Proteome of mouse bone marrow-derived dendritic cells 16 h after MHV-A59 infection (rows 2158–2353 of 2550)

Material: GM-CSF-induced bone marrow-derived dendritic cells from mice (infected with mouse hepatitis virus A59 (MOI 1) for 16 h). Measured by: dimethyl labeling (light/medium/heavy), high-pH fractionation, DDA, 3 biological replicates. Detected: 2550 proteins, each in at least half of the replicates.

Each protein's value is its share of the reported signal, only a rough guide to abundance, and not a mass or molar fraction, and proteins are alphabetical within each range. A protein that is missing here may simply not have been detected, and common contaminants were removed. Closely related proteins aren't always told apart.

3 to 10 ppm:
- Abcc1 [O35379]
- Abcd3 [P55096]
- Abhd16a [Q9Z1Q2]
- Acot2 [Q9QYR9]
- Acsl3 [Q9CZW4]
- Acss1 [Q99NB1]
- Adcy7 [P51829]
- Agk [Q9ESW4]
- Aif1 [O70200]
- Ak4 [Q9WUR9]
- Akr7a2 [Q8CG76]
- Apobr [Q8VBT6]
- Arf4 [P61750]
- Arfgef1 [G3X9K3]
- Asns [Q61024]
- Aurkaip1 [Q9DCJ7]
- Bag6 [Q9Z1R2]
- Baz1a [O88379]
- Bcl2l1 [Q64373]
- Bphl [Q8R164]
- Brd4 [Q9ESU6]
- C1qbp [O35658]
- C3ar1 [O09047]
- Camk1 [Q91YS8]
- Camk2g/Camk2b [Q923T9]
- Cbr1 [P48758]
- Cd1d1/Cd1d2 [P11609]
- Cdv3 [Q4VAA2]
- Cep250 [Q60952]
- Chmp2b [Q8BJF9]
- Chordc1 [Q9D1P4]
- Cog4 [Q8R1U1]
- Commd6 [Q3V4B5]
- Copg2 [Q9QXK3]
- Cpox [P36552]
- Cpq [Q9WVJ3]
- Crnkl1 [P63154]
- Cst3 [P21460]
- Cux1 [P70403]
- Ddi2 [A2ADY9]
- Dhx29 [Q6PGC1]
- Dhx30 [Q99PU8]
- Dhx58 [Q99J87]
- Dlgap4 [B1AZP2]
- Dnajc1 [Q61712]
- Dnajc7 [Q9QYI3]
- Dynll2 [Q9D0M5]
- Echdc1 [Q9D9V3]
- Eif2b5 [Q8CHW4]
- Eif2s3y [Q9Z0N2]
- Eif3j1/Eif3j2 [Q3UGC7]
- Emc10 [Q3TAS6]
- Eml4 [Q3UMY5]
- Eps15l1 [Q60902]
- Ermp1 [Q3UVK0]
- Exoc1 [Q8R3S6]
- Exosc8 [Q9D753]
- Fam98b [Q80VD1]
- Fech [P22315]
- Fig4 [Q91WF7]
- Fuca2 [Q99KR8]
- Gar1 [Q9CY66]
- Gbe1 [Q9D6Y9]
- Gcsh [Q91WK5]
- Gdap2 [Q9DBL2]
- Gfm2 [Q8R2Q4]
- Golph3 [Q9CRA5]
- Gosr2 [O35166]
- Gtpbp1 [O08582]
- Hdhd5 [Q91WM2]
- Hook3 [Q8BUK6]
- Huwe1 [Q7TMY8]
- Igbp1 [Q61249]
- Il4i1 [O09046]
- Ilvbl [Q8BU33]
- Isoc2a [P85094]
- Kpna3 [O35344]
- Kyat3 [Q71RI9]
- Lmf2 [Q8C3X8]
- Lsm12 [Q9D0R8]
- Lsm2 [O35900]
- Man1b1 [A2AJ15]
- Mcm4 [P49717]
- Mcm5 [P49718]
- Mfsd1 [Q9DC37]
- Mia2 [Q91ZV0]
- Mocs1 [Q5RKZ7]
- Mpi [Q924M7]
- Mpst [Q99J99]
- Mri1 [Q9CQT1]
- Mrpl11 [Q9CQF0]
- Mrpl24 [Q9CQ06]
- Mrpl37 [Q921S7]
- Mrpl38 [Q8K2M0]
- Mrpl39 [Q9JKF7]
- Mrpl47 [Q8K2Y7]
- Mrpl9 [Q99N94]
- Mrps31 [Q61733]
- Mrps35 [Q8BJZ4]
- Mrrf [Q9D6S7]
- Myg1 [Q9JK81]
- Nek7 [Q9ES74]
- Nek9 [Q8K1R7]
- Nudcd2 [Q9CQ48]
- Nup214 [Q80U93]
- Nup54 [Q8BTS4]
- Nup58 [Q8R332]
- Oasl2 [Q9Z2F2]
- Ociad1 [Q9CRD0]
- Odr4 [Q4PJX1]
- Os9 [Q8K2C7]
- Osbp [Q3B7Z2]
- Pam16 [Q9CQV1]
- Parp1 [P11103]
- Parvg [Q9ERD8]
- Pbrm1 [Q8BSQ9]
- Pds5b [Q4VA53]
- Pex14 [Q9R0A0]
- Pex19 [Q8VCI5]
- Pfas [Q5SUR0]
- Pitpnb [P53811]
- Pml [Q60953]
- Pnn [O35691]
- Poglut1 [Q8BYB9]
- Polr2b [Q8CFI7]
- Polr2e [Q80UW8]
- Ppp1r21 [Q3TDD9]
- Ppp1r9b [Q6R891]
- Prmt1 [Q9JIF0]
- Prune1 [Q8BIW1]
- Psmd10 [Q9Z2X2]
- Ptcd3 [Q14C51]
- Pts [Q9R1Z7]
- Rab3gap2 [Q8BMG7]
- Rad21 [Q61550]
- Ranbp9 [P69566]
- Rap2a [Q80ZJ1]
- Rap2c [Q8BU31]
- Rbm14 [Q8C2Q3]
- Rdh14 [Q9ERI6]
- Ripk3 [Q9QZL0]
- Rnasel [Q05921]
- Rnmt [Q9D0L8]
- Rnps1 [Q99M28]
- Rock1 [P70335]
- Rras2 [P62071]
- Rwdd1 [Q9CQK7]
- Sepsecs [Q6P6M7]
- Sf1 [Q64213]
- Sf3b6 [P59708]
- Sh3bp1 [P55194]
- Slc25a20 [Q9Z2Z6]
- Slco4a1 [Q8K078]
- Sltm [Q8CH25]
- Smc4 [Q8CG47]
- Snap29 [Q9ERB0]
- Snf8 [Q9CZ28]
- Snx4 [Q91YJ2]
- Srgap2 [Q91Z67]
- Srp9 [P49962]
- Ssu72 [Q9CY97]
- St3gal1 [P54751]
- Stk38 [Q91VJ4]
- Stx6 [Q9JKK1]
- Supt5h [O55201]
- Tfeb [Q9R210]
- Themis2 [Q91YX0]
- Thoc5 [Q8BKT7]
- Thumpd1 [Q99J36]
- Thumpd3 [P97770]
- Tmbim6 [Q9D2C7]
- Tmem120a [Q8C1E7]
- Tmem165 [P52875]
- Tor4a [Q8BH02]
- Tpcn2 [Q8BWC0]
- Trappc6b [Q9D289]
- Trmt112 [Q9DCG9]
- Trnt1 [Q8K1J6]
- Ube4b [Q9ES00]
- Ubl4a [P21126]
- Ubtf [P25976]
- Uchl1 [Q9R0P9]
- Ufc1 [Q9CR09]
- Ufl1 [Q8CCJ3]
- Uqcr10 [Q8R1I1]
- Vma12 [Q5SYH2]
- Vps18 [Q8R307]
- Vps26c [O35075]
- Vps33a [Q9D2N9]
- Vps50 [Q8CI71]
- Vps51 [Q3UVL4]
- Vps53 [Q8CCB4]
- Washc2 [Q6PGL7]
- Wdfy2 [Q8BUB4]
- Wdr26 [Q8C6G8]
- Znrf2 [Q71FD5]